Agmatine sulfate

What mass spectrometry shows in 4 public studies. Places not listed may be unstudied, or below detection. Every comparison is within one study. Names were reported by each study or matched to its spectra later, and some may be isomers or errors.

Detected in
• whole animal (Aphaenogaster picea) | 1 study
• hypothalamus neurons (Mus musculus) | 1 study
• leaf (Oryza sativa) | 1 study
• flag leaf (Triticum aestivum) | 1 study
• leaf (Zea mays) | 1 study

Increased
• flag leaves of stay-green bread wheat genotype; high temperature vs control temperature, 7 days: 3.9x (n=6)
• flag leaves of stay-green bread wheat genotype; high temperature vs control temperature, 10 days: 9.5x (n=6)